Cation-transporting ATPase pacS (BT_1091) in Bacteroides thetaiotaomicron

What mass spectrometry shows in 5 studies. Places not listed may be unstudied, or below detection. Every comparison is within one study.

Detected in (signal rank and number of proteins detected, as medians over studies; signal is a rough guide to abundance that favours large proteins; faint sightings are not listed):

- cultured cells (Bacteroides thetaiotaomicron with Agathobacter rectalis)	no. 770 of 2000 (1 study)
- cultured cells	no. 810 of 1900 (4 studies, 630 to 1000)

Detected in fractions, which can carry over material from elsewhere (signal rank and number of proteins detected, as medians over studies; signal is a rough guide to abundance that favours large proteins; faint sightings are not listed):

- cultured cells, membranes	no. 340 of 3200 (1 study)

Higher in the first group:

- BT1221 (G6PDH) deletion vs wild type [whole cells of Bacteroides thetaiotaomicron VPI-5482]: 2.8× (n=6)
- rokA (glucokinase) deletion vs wild type [whole cells of Bacteroides thetaiotaomicron VPI-5482]: 2.6× (n=5)
- rokA deletion in ppGpp0 background vs ppGpp0 alone [whole cells of Bacteroides thetaiotaomicron VPI-5482]: 2× (n=6)

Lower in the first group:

- ppGpp0 in rokA deletion vs rokA deletion alone [whole cells of Bacteroides thetaiotaomicron VPI-5482]: 1.8× (n=5)